**mdh Malate dehydrogenase in Escherichia coli**

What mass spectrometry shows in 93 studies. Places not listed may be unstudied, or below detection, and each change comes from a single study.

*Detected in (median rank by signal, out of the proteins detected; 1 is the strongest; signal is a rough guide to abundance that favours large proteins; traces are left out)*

biofilm; rank 19 of 2100 (2 studies, 17 to 21)
cultured cells (Escherichia coli with Piromyces finnis); rank 19 of 1600 (1 study)
cultured cells; rank 45 of 1600 (73 studies, middle half 21 to 100)
adhered cells; rank 45 of 1000 (1 study)
cultured cells (Escherichia coli with Escherichia phage hildybeyeler); rank 81 of 2400 (1 study)
bdelloplasts (Escherichia coli with Bdellovibrio bacteriovorus); rank 49 of 670 (1 study)
cultured cells (Escherichia coli with Escherichia virus T7); rank 160 of 2700 (1 study)
cultured cells (Escherichia coli with Eggerthella lenta); rank 130 of 1300 (1 study)

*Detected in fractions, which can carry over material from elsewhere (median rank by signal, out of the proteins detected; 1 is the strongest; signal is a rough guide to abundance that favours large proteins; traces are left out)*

cultured cells, soluble fraction; rank 8 of 2100 (1 study)
cultured cells, cell surface; rank 35 of 700 (1 study)
colony biofilm, outer membrane and extracellular matrix; rank 33 of 610 (1 study)
culture medium (Escherichia phage lambda with Escherichia coli); rank 66 of 1500 (1 study)
cultured cells, inclusion bodies; rank 61 of 1100 (1 study)
cultured cells, outer membrane vesicles; rank 35 of 210 (1 study)
cultured cells, Tris-soluble fraction; rank 70 of 830 (1 study)
cultured cells, biomineralized gold nanoparticles; rank 42 of 230 (1 study)
cultured cells, insoluble fraction; rank 120 of 1500 (4 studies, 23 to 180)
cultured cells, 20S particles; rank 110 of 1100 (1 study)
cultured cells, extracellular vesicles; rank 100 of 750 (1 study)
cultured cells, 30S ribosomal particles; rank 130 of 1000 (1 study)
cultured cells, soluble high molecular weight fraction; rank 180 of 1800 (1 study)
cultured cells, protein aggregates; rank 230 of 2400 (1 study)
cultured cells, membrane vesicles, gradient fraction 8; rank 260 of 2000 (1 study)
cultured cells, membrane vesicles; rank 230 of 1500 (1 study)
cultured cells, membrane vesicles, gradient fraction 10; rank 230 of 1100 (1 study)
cultured cells, OOPS interphase; rank 240 of 1100 (1 study)
cultured cells, 40S particles; rank 250 of 1000 (1 study)
cultured cells, membrane vesicles, gradient fraction 7; rank 360 of 2000 (1 study)
cultured cells, 50S ribosomal particles; rank 260 of 860 (1 study)
cultured cells, membrane vesicles, gradient fraction 11; rank 390 of 1900 (1 study)
cultured cells, membranes; rank 410 of 2000 (1 study)
cultured cells, membrane vesicles, gradient fraction 6; rank 530 of 2000 (1 study)
cultured cells, membrane vesicles, gradient fraction 5; rank 590 of 2000 (1 study)

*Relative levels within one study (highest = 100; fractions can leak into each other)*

fractions of cultured cells: membrane vesicles, gradient fraction 8 100, membrane vesicles 92, membrane vesicles, gradient fraction 7 73, membrane vesicles, gradient fraction 10 67, down to membrane vesicles, gradient fraction 3 40
fractions of cultured cells: Tris-soluble fraction 100, Tris/Triton X-100-soluble fraction 4

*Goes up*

L31 deletion vs wild type — Escherichia coli K-12 MG1655 cells — 1.7-fold (n=3)
dnaKJ deletion vs wild type — Escherichia coli MG1655 cells grown in LB — 1.8-fold (n=2)
dnaKJ and lon deletion vs wild type — Escherichia coli MG1655 cells grown in LB — 1.8-fold (n=2)
ssrA deletion vs wild type, both with pMW118 vector — Escherichia coli BW25113 cultures carrying the pMW118 vector — 1.6-fold (n=3)
aerobic vs anaerobic growth, wild type — uropathogenic Escherichia coli CFT073 cells grown in MOPS glucose minimal medium — 2.7-fold (n=3)
aerobic vs anaerobic growth, wild type — Escherichia coli K-12 MG1655 cells grown in MOPS glucose minimal medium — 3.2-fold (n=3)
exponential phase vs lag phase — Escherichia coli K-12 DH5α cells grown in M9LB medium — 1.6-fold (n=3)
hfq deletion vs wild type — Escherichia coli K-12 MG1655 cells grown in Gutnick minimal medium and nitrogen-starved for 24 h — 2.3-fold (n=3)
0.45 mM glyphosate from start (chronic) vs vehicle control — Escherichia coli K-12 MG1655 cultures in minimal medium — 2.6-fold (n=3)
0.95 mM glyphosate from start (chronic) vs vehicle control — Escherichia coli K-12 MG1655 cultures in minimal medium — 4.5-fold (n=3)
0.95 mM glyphosate added at 4 h (acute) vs vehicle control — Escherichia coli K-12 MG1655 cultures in minimal medium — 2.4-fold (n=3)
Resc4 expression vs natural metC expression — soluble fraction of E. coli delta metC cells grown in minimal medium to stationary phase — 1.6-fold (n=3)
EPEC-0 infection (2 h) vs uninfected — human SNU-C5 colorectal cancer cells — 8.8-fold (n=2)
EPEC-1 infection (2 h) vs uninfected — human SNU-C5 colorectal cancer cells — 47-fold (n=2)
EPEC-2 infection (2 h) vs uninfected — human SNU-C5 colorectal cancer cells — 37-fold (n=2)
EPEC-1 TirAA infection (2 h) vs uninfected — human SNU-C5 colorectal cancer cells — 57-fold (n=2)

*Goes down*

pta mutant vs wild type — Escherichia coli cells — 1.7-fold (n=3)
90 min outgrowth vs stationary phase (0 min) — Escherichia coli K-12 cells growing in LB — 1.8-fold (n=2)
early stationary phase vs exponential phase — Escherichia coli K-12 DH5α cells grown in M9LB medium — 1.5-fold (n=3)
early stationary phase vs exponential phase — OOPS interphase (protein-RNA adducts) from UV-cross-linked Escherichia coli K-12 DH5α cells grown in M9LB medium — 1.8-fold (n=3)
sdsR deletion vs wild type — Escherichia coli K-12 MG1655 cells grown in Gutnick minimal medium and nitrogen-starved for 24 h — 2.2-fold (n=3)
nitroxoline-resistant mutant M1 vs wild type — Escherichia coli ATCC 25922 grown to early stationary phase in Mueller-Hinton broth — 1.6-fold (n=4)
nitroxoline-resistant mutant M7 vs wild type — Escherichia coli ATCC 25922 grown to early stationary phase in Mueller-Hinton broth — 2.1-fold (n=4)
nitroxoline-resistant mutant M10 vs wild type — Escherichia coli ATCC 25922 grown to early stationary phase in Mueller-Hinton broth — 4.9-fold (n=4)
lon E240K suppressor vs rnpA49 parent, both at 30 C — Escherichia coli K-12 MG1655 cultures — 1.9-fold (n=2)
lon E240K suppressor vs rnpA49 parent, both at 40 C — Escherichia coli K-12 MG1655 cultures — 1.8-fold (n=2)
5x rnpA49 amplification vs rnpA49 parent, both at 40 C — Escherichia coli K-12 MG1655 cultures — 1.6-fold (n=2)
corramycin (0.125x MIC) vs DMSO — Escherichia coli ATCC 25922 cells grown in LB to early stationary phase — 1.9-fold (n=4)
evolved K4Me1 vs K4e parental strain, during mevalonate production — engineered formatotrophic Escherichia coli K4 strains carrying the mevalonate pathway plasmid — 1.6-fold (n=4)
glucose plus casamino acids vs glucose only, wild type — Escherichia coli BW25113 cells grown in M9 minimal medium — 1.9-fold (n=3)
glucose plus casamino acids vs glucose only, strain LY177 — Escherichia coli cells grown in M9 minimal medium — 1.9-fold (n=3)
evolved clones after 18 rounds of adaptive evolution vs starting unevolved strain — engineered fermentation-deficient Escherichia coli CM15 strain expressing the rBOX fatty-alcohol pathway, grown on glucose in M9 medium — 2.4-fold (n=3)

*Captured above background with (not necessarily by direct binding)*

Ap4A photoaffinity probe with UV vs beads only — streptavidin pull-downs from wild-type Escherichia coli cell lysate — 13-fold (n=3)
Ap4A photoaffinity probe vs control compound con-1 — streptavidin pull-downs from wild-type Escherichia coli cell lysate — 16-fold (n=3)
Ap4A photoaffinity probe with UV vs without UV — streptavidin pull-downs from wild-type Escherichia coli cell lysate — 11-fold (n=3)

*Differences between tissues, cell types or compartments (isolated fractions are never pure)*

Tris/Triton X-100-soluble fraction vs Tris-soluble fraction — Escherichia coli K-12 MG1655 cells grown in LB to early stationary phase — 17-fold lower (n=3)